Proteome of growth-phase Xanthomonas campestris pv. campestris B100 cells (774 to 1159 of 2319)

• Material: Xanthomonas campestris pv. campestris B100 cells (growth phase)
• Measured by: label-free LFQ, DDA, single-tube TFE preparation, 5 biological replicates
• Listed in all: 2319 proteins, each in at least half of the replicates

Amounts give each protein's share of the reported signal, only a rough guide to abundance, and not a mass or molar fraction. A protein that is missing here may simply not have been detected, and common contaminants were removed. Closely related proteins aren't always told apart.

Asparaginase, probable (XCCB100_3494): 0.019%; XCCB100_0266: 0.019%; XCCB100_2545: 0.019%; XCCB100_0996: 0.019%; Secreted hydrolase (XCCB100_4160): 0.019%; Exported protein (XCCB100_3582): 0.019%; XCCB100_0464: 0.019%; XCCB100_3390: 0.019%; XCCB100_0283: 0.019%; XCCB100_2032: 0.019%.
XCCB100_2014: 0.019%; XCCB100_4362: 0.018%; XCCB100_0036: 0.018%; XCCB100_3314: 0.018%; Trm112 family protein (XCCB100_1657): 0.018%; Conserved exported protein (XCCB100_1385): 0.018%; Phospholipase A1 (XCCB100_1442): 0.018%; ABC transporter ATP-binding protein (XCCB100_4168): 0.018%; XCCB100_1354: 0.018%; Xanthine dehydrogenase FAD binding subunit (XCCB100_1435): 0.018%.
XCCB100_1260: 0.018%; XCCB100_1848: 0.018%; Acetyltransferase (GNAT) family protein (XCCB100_1391): 0.018%; XCCB100_0579: 0.018%; XCCB100_4468: 0.018%; Voltage-gated potassium channel beta subunit (XCCB100_3587): 0.018%; Secreted protein (XCCB100_2103): 0.018%; Uncharacterized protein (XCCB100_2182): 0.018%; Delta-aminolevulinic acid dehydratase (XCCB100_4145): 0.018%; ATP-binding protein (XCCB100_4377): 0.018%.
DUF2490 domain-containing protein (XCCB100_0402): 0.018%; XCCB100_1872: 0.018%; histidine kinase (XCCB100_3154): 0.018%; XCCB100_1734: 0.018%; Integral membrane protease subunit (XCCB100_3203): 0.018%; XCCB100_4348: 0.018%; XCCB100_3781: 0.017%; XCCB100_2267: 0.017%; XCCB100_0510: 0.017%; XCCB100_2935: 0.017%.
Transcriptional regulator, LuxR family (XCCB100_2386): 0.017%; XCCB100_0500: 0.017%; TdcF protein (XCCB100_0908): 0.017%; Dipeptidyl peptidase IV (XCCB100_4151): 0.017%; Uncharacterized protein (XCCB100_0122): 0.017%; XCCB100_2878: 0.017%; XCCB100_3800: 0.017%; MoxR-like ATPase (XCCB100_0099): 0.017%; Thioesterase (XCCB100_3191): 0.017%; XCCB100_2493: 0.017%.
XCCB100_0789: 0.017%; XCCB100_0227: 0.017%; Non-heme chloroperoxidase (XCCB100_2009): 0.017%; D-2-hydroxyglutarate dehydrogenase (XCCB100_2114): 0.017%; Endonuclease/exonuclease/phosphatase domain-containing protein (XCCB100_3199): 0.017%; XCCB100_0209: 0.017%; Secreted protein (XCCB100_2951): 0.017%; XCCB100_4303: 0.017%; Uncharacterized protein (XCCB100_0367): 0.017%; Exported protein (XCCB100_0712): 0.017%.
Lytic mureine transglycosylase, probable (XCCB100_1605): 0.017%; XCCB100_3359: 0.017%; Exported protein (XCCB100_3987): 0.017%; Exported peptide hydrolase (XCCB100_3601): 0.017%; Type IV secretion system VirJ-like protein (XCCB100_2975): 0.017%; XCCB100_0150: 0.017%; Methyl-accepting chemotaxis protein, probable (XCCB100_2261): 0.016%; XCCB100_2743: 0.016%; Secreted protein (XCCB100_1530): 0.016%; 2-oxoadipate dioxygenase/decarboxylase (XCCB100_3977): 0.016%.
Oxidoreductase (XCCB100_3881): 0.016%; Exported heme biosynthesis enzyme (XCCB100_0218): 0.016%; Peptidase (XCCB100_4107): 0.016%; XCCB100_4166: 0.016%; Poly(3-hydroxyalkanoate) polymerase subunit PhaC (XCCB100_2022): 0.016%; DUF2491 family protein (XCCB100_1320): 0.016%; DUF2058 family protein (XCCB100_2767): 0.016%; ferredoxin--NADP(+) reductase (XCCB100_4167): 0.016%; XCCB100_0235: 0.016%; XCCB100_2879: 0.016%.
XCCB100_1928: 0.016%; Conserved enzyme (XCCB100_0282): 0.016%; XCCB100_0333: 0.016%; XCCB100_1901: 0.016%; XCCB100_2090: 0.016%; XCCB100_2140: 0.016%; Phytochrome-like protein (XCCB100_4368): 0.016%; Poly(3-hydroxyalkanoate) polymerase subunit PhaE (XCCB100_2021): 0.016%; XCCB100_0384: 0.016%; XCCB100_1239: 0.016%.
Exported protein (XCCB100_0692): 0.016%; XCCB100_3148: 0.016%; XCCB100_1670: 0.016%; Secreted protein (XCCB100_2870): 0.016%; XCCB100_2016: 0.016%; Lipopolysaccharide export system ATP-binding protein LptB (XCCB100_1359): 0.016%; Leucine dehydrogenase (XCCB100_3003): 0.016%; Exodeoxyribonuclease III (XCCB100_4247): 0.016%; Putative regulatory protein FmdB zinc ribbon domain-containing protein (XCCB100_1163): 0.016%; Membrane fusion protein (XCCB100_3970): 0.016%.
UPF0149 protein XCCB100_0924 (XCCB100_0924): 0.015%; XCCB100_1393: 0.015%; Exported thioredoxin-like protein (XCCB100_0468): 0.015%; XCCB100_0491: 0.015%; SHOCT domain-containing protein (XCCB100_3603): 0.015%; XCCB100_0497: 0.015%; Membrane protein (XCCB100_1988): 0.015%; XCCB100_3216: 0.015%; XCCB100_4109: 0.015%; Secreted protein (XCCB100_1080): 0.015%.
XCCB100_1794: 0.015%; DUF4272 domain-containing protein (XCCB100_4350): 0.015%; XCCB100_1312: 0.015%; XCCB100_3635: 0.015%; XCCB100_3739: 0.015%; XCCB100_1009: 0.015%; Transcriptional regulator, TetR family (XCCB100_1286): 0.015%; XCCB100_0705: 0.015%; XCCB100_3584: 0.015%; Uncharacterized protein (XCCB100_3239): 0.015%.
XCCB100_3629: 0.015%; XCCB100_3041: 0.015%; Putrescine-binding periplasmic protein (XCCB100_1829): 0.015%; XCCB100_0887: 0.015%; Flavodoxin, probable (XCCB100_3854): 0.015%; Two-component system response regulator (XCCB100_3152): 0.015%; XCCB100_1617: 0.015%; XCCB100_0166: 0.015%; XCCB100_0014: 0.015%; XCCB100_0675: 0.015%.
Chromosome partitioning protein (XCCB100_4033): 0.015%; X-Tfes XVIPCD domain-containing protein (XCCB100_3201): 0.015%; XCCB100_1364: 0.015%; XCCB100_1314: 0.015%; XCCB100_0751: 0.015%; SapC-related protein (XCCB100_4154): 0.015%; Secreted protein (XCCB100_1625): 0.014%; Modulator of DNA gyrase, peptidase U62 protein PmbA (XCCB100_1558): 0.014%; histidine kinase (XCCB100_0761): 0.014%; Cell shape determination protein CcmA (XCCB100_3009): 0.014%.
XCCB100_1145: 0.014%; Phosphatase (XCCB100_0989): 0.014%; XCCB100_2273: 0.014%; Acidic amino acid rich protein (XCCB100_3107): 0.014%; XCCB100_2044: 0.014%; Aminopeptidase, probable (XCCB100_4209): 0.014%; XCCB100_3179: 0.014%; Modulator of DNA gyrase TldD (XCCB100_1556): 0.014%; Restriction endonuclease subunit S (XCCB100_1252): 0.014%; DNA 3'-5' helicase (XCCB100_4219): 0.014%.
XCCB100_1621: 0.014%; XCCB100_1937: 0.014%; DNA-(Apurinic or apyrimidinic site) lyase (XCCB100_4030): 0.014%; Chemotaxis signal transduction protein (XCCB100_1231): 0.014%; XCCB100_1678: 0.014%; Ankyrin-like membrane protein (XCCB100_4188): 0.014%; X-Tfes XVIPCD domain-containing protein (XCCB100_0603): 0.014%; XCCB100_0910: 0.014%; XCCB100_2763: 0.014%; XCCB100_2174: 0.014%.
Signal transduction protein (XCCB100_3764): 0.014%; XCCB100_0370: 0.014%; thioredoxin-dependent peroxiredoxin (XCCB100_2523): 0.014%; DNA repair protein RecN (XCCB100_2802): 0.014%; XCCB100_1897: 0.014%; Outer membrane protein (XCCB100_1551): 0.013%; XCCB100_2556: 0.013%; oligopeptidase A (XCCB100_3771): 0.013%; XCCB100_2257: 0.013%; L-sorbosone dehydrogenase (XCCB100_2334): 0.013%.
XCCB100_1712: 0.013%; XCCB100_2096: 0.013%; Outer membrane lipoprotein Blc (XCCB100_4062): 0.013%; Homoserine O-acetyltransferase-like enzyme (XCCB100_1297): 0.013%; XCCB100_4212: 0.013%; DegV domain-containing protein (XCCB100_0817): 0.013%; GFO/IDH/MOCA family oxidoreductase (XCCB100_2335): 0.013%; XCCB100_0858: 0.013%; XCCB100_1732: 0.013%; 2-octaprenyl-3-methyl-6-methoxy-1,4-benzoquinol hydroxylase, probable (XCCB100_3552): 0.013%.
XCCB100_1674: 0.013%; Secreted protein (XCCB100_1221): 0.013%; XCCB100_1719: 0.013%; Serine carboxypeptidase (XCCB100_2566): 0.013%; Methyl-accepting chemotaxis protein (XCCB100_2165): 0.013%; XCCB100_3256: 0.013%; XCCB100_1681: 0.013%; Glutaredoxin (XCCB100_3386): 0.013%; XCCB100_2707: 0.013%; XCCB100_0785: 0.013%.
XCCB100_1985: 0.013%; XCCB100_2553: 0.013%; XCCB100_0001: 0.013%; Integrating conjugative element protein pill, pfgi-1 (XCCB100_2437): 0.013%; XCCB100_0978: 0.013%; XCCB100_2107: 0.013%; XCCB100_3742: 0.013%; XCCB100_3727: 0.013%; XCCB100_4342: 0.013%; Exported protein (XCCB100_0742): 0.013%.
XCCB100_1300: 0.013%; Oxidoreductase (XCCB100_2983): 0.013%; XCCB100_3634: 0.013%; Exported amidohydrolase (XCCB100_0825): 0.013%; DUF3606 domain-containing protein (XCCB100_1870): 0.013%, found in 4 of 5; Thioredoxin (XCCB100_3489): 0.013%; Glutathione-dependent peroxiredoxin (XCCB100_3298): 0.013%; Pirin-related protein (XCCB100_1447): 0.013%; XCCB100_3425: 0.012%; Response regulator / transcriptional regulator, LuxR family (XCCB100_2233): 0.012%.
Exported protein (XCCB100_1677): 0.012%; DNA-binding protein (XCCB100_0555): 0.012%; glycerophosphodiester phosphodiesterase (XCCB100_4458): 0.012%; XCCB100_1413: 0.012%; Molybdopterin molybdenumtransferase (XCCB100_2288): 0.012%; XCCB100_1038: 0.012%; ABC transporter ATP-binding protein (XCCB100_2774): 0.012%; XCCB100_2798: 0.012%; XCCB100_2119: 0.012%; Regulator of ribonuclease activity B domain-containing protein (XCCB100_2522): 0.012%.
XCCB100_1650: 0.012%; XCCB100_1351: 0.012%; ATP-binding putative carboxyltransferase (XCCB100_2228): 0.012%; XCCB100_1028: 0.012%; RNA-binding protein (XCCB100_2027): 0.012%; Uncharacterized protein (XCCB100_1690): 0.012%; XCCB100_1295: 0.012%; Protein QmcA (XCCB100_1274): 0.012%; XCCB100_3402: 0.012%; Exported alpha-1,2-mannosidase (XCCB100_0854): 0.012%.
XCCB100_2797: 0.012%; XCCB100_2098: 0.012%; XCCB100_3312: 0.012%; Secreted protein (XCCB100_2893): 0.012%; TIGR02449 family protein (XCCB100_0923): 0.012%, found in 4 of 5; XCCB100_4018: 0.012%; ABC-type ATPase (XCCB100_4427): 0.012%; ABC transporter ATP-binding protein (XCCB100_4100): 0.012%; X-Tfes XVIPCD domain-containing protein (XCCB100_3226): 0.012%; Uncharacterized protein (XCCB100_3331): 0.012%.
XCCB100_1258: 0.012%; Nhl repeat protein (XCCB100_2064): 0.012%; XCCB100_0909: 0.012%; XCCB100_0685: 0.012%; Exported protein (XCCB100_4429): 0.012%; Host attachment protein (XCCB100_0089): 0.012%; Conserved putative secreted protein (XCCB100_4388): 0.012%; DUF484 family protein (XCCB100_0698): 0.012%; XCCB100_1672: 0.012%; GDP-mannose pyrophosphatase (XCCB100_3513): 0.012%.
XCCB100_2683: 0.012%; XCCB100_1013: 0.012%; XCCB100_1557: 0.011%; XCCB100_3657: 0.011%; XCCB100_1217: 0.011%; XCCB100_2058: 0.011%; Secreted protein (XCCB100_4397): 0.011%; XCCB100_2100: 0.011%; XCCB100_2691: 0.011%; XCCB100_1111: 0.011%.
Short chain dehydrogenase (XCCB100_0411): 0.011%; Carboxymuconolactone decarboxylase, probable (XCCB100_3385): 0.011%; non-specific serine/threonine protein kinase (XCCB100_2605): 0.011%; nicotinate-nucleotide diphosphorylase (carboxylating) (XCCB100_1656): 0.011%; XCCB100_0981: 0.011%; X-Tfes XVIPCD domain-containing protein (XCCB100_1059): 0.011%; Phospholipase (XCCB100_4249): 0.011%; Peptidylarginine deiminase (XCCB100_1982): 0.011%; XCCB100_1027: 0.011%; DUF937 domain-containing protein (XCCB100_3133): 0.011%.
Thioesterase superfamily enzyme (XCCB100_0197): 0.011%; XCCB100_0208: 0.011%; XCCB100_0791: 0.011%; Secreted protein (XCCB100_2525): 0.011%; XCCB100_0267: 0.011%; Conserved putative secreted protein (XCCB100_3721): 0.011%; Exported protein (XCCB100_0890): 0.011%; Methyltransferase domain-containing protein (XCCB100_2227): 0.011%; MoxR-like ATPase (XCCB100_3352): 0.011%; XCCB100_1360: 0.011%.
Bacterioferritin (XCCB100_2904): 0.011%; DUF3247 family protein (XCCB100_3828): 0.011%; XCCB100_3042: 0.011%; DJ-1/PfpI domain-containing protein (XCCB100_3522): 0.011%; Na+ extrusion ABC transporter ATP-binding protein (XCCB100_4159): 0.011%; TonB-dependent outer membrane receptor (XCCB100_1265): 0.011%; Cell shape determination protein CcmA (XCCB100_0515): 0.011%; DJ-1/PfpI family protein (XCCB100_1398): 0.011%; Universal stress protein (XCCB100_4216): 0.011%; XCCB100_4267: 0.011%.
Secreted protein (XCCB100_1367): 0.011%; Exported protein (XCCB100_0749): 0.011%; Exported protein (XCCB100_1689): 0.011%; Signaling protein (XCCB100_1626): 0.011%; TonB-dependent outer membrane receptor (XCCB100_2512): 0.011%; XCCB100_2672: 0.011%; Exported protein (XCCB100_0602): 0.011%; XCCB100_1395: 0.011%; Membrane fusion protein MexE (XCCB100_2858): 0.011%; Alcohol dehydrogenase (XCCB100_1432): 0.011%.
Glycoside hydrolase family 125 protein (XCCB100_1259): 0.011%; Exported protein (XCCB100_2777): 0.011%; FAD:protein FMN transferase (XCCB100_1383): 0.011%; 5'-nucleotidase (XCCB100_2713): 0.011%; Short chain dehydrogenase (XCCB100_3263): 0.011%; Riboflavin biosynthesis protein (XCCB100_3184): 0.011%; XCCB100_3020: 0.01%; Glycine cleavage system transcriptional repressor (XCCB100_2521): 0.01%; XCCB100_0168: 0.01%; DNA-related protein (XCCB100_1250): 0.01%.
SPOR domain-containing protein (XCCB100_4046): 0.01%; XCCB100_2671: 0.01%; Enoyl-CoA hydratase (XCCB100_2121): 0.01%; Uncharacterized protein (XCCB100_2196): 0.01%; NDP-sugar epimerase (XCCB100_0343): 0.01%; Short chain dehydrogenase (XCCB100_1884): 0.01%; Exported protein (XCCB100_0623): 0.01%; DUF2789 domain-containing protein (XCCB100_2999): 0.01%; Uncharacterized protein (XCCB100_0816): 0.01%; TonB-dependent outer membrane receptor (XCCB100_0107): 0.01%.
XCCB100_1676: 0.01%; Amidohydrolase family protein (XCCB100_1908): 0.01%; XCCB100_1007: 0.01%; Methionine synthase (XCCB100_2761): 0.01%; XCCB100_1176: 0.01%; Secreted protein (XCCB100_2956): 0.01%; CDP-glycerol glycerophosphotransferase (XCCB100_3924): 0.01%; Conserved membrane protein involved in cell surface carbohydrate biosynthesis (XCCB100_1991): 0.01%; Two-component system response regulator (XCCB100_3955): 0.01%; XCCB100_1697: 0.01%.
XCCB100_3631: 0.01%; Thioredoxin (XCCB100_4175): 0.01%; NADH:ubiquinone reductase (non-electrogenic) (XCCB100_3951): 0.01%; XCCB100_3768: 0.01%; XCCB100_1934: 0.01%; DUF8082 domain-containing protein (XCCB100_1999): 0.01%; Phenazine biosynthesis PhzF family protein (XCCB100_1418): 0.01%; XCCB100_2217: 0.01%; XCCB100_4037: 0.01%; Exported protein (XCCB100_1965): 0.01%.
XCCB100_0548: 0.01%; Secreted protein (XCCB100_1211): 0.0099%; XCCB100_2046: 0.0099%; Sir2-like protein (XCCB100_4409): 0.0099%; XCCB100_1607: 0.0099%; SCO1/SenC family protein (XCCB100_1608): 0.0099%; XCCB100_3638: 0.0099%; Outer membrane lipoprotein (XCCB100_2550): 0.0099%; Serine aminopeptidase S33 domain-containing protein (XCCB100_3508): 0.0099%; XCCB100_1112: 0.0099%.
XCCB100_3564: 0.0099%; XCCB100_1936: 0.0099%; Exported protein (XCCB100_0248): 0.0098%; RND superfamily protein (XCCB100_3971): 0.0098%; XCCB100_0246: 0.0098%; Conserved exported protein (XCCB100_0971): 0.0098%; Short-chain oxidoreductase (XCCB100_2856): 0.0098%; DUF1631 domain-containing protein (XCCB100_3510): 0.0098%; XCCB100_3539: 0.0097%; SMC-Scp complex subunit ScpB (XCCB100_1967): 0.0097%.
Class I SAM-dependent methyltransferase (XCCB100_2226): 0.0097%; Exported RmlC-type cupin (XCCB100_1485): 0.0097%; Xcc1710-like domain-containing protein (XCCB100_2549): 0.0097%; Exported protein (XCCB100_0484): 0.0097%; Two-component system response regulator protein (XCCB100_2001): 0.0097%; Oxidoreductase (XCCB100_1818): 0.0097%; XCCB100_4042: 0.0096%; XCCB100_3410: 0.0096%; XCCB100_0835: 0.0096%; XCCB100_2101: 0.0096%.
General stress protein FMN-binding split barrel domain-containing protein (XCCB100_1914): 0.0096%; XCCB100_4309: 0.0096%; XCCB100_0879: 0.0096%; XCCB100_1902: 0.0096%; XCCB100_4280: 0.0095%; Glutamate-putrescine ligase (XCCB100_1826): 0.0095%; XCCB100_2899: 0.0095%; Oxidoreductase (XCCB100_3911): 0.0095%; Lytic enzyme (XCCB100_0483): 0.0095%; XCCB100_2520: 0.0095%.
XCCB100_2758: 0.0095%; Secreted protein (XCCB100_3672): 0.0095%; Carbohydrate metabolism enzyme (XCCB100_1700): 0.0095%; XCCB100_2477: 0.0095%; XCCB100_3928: 0.0095%; XCCB100_1669: 0.0094%.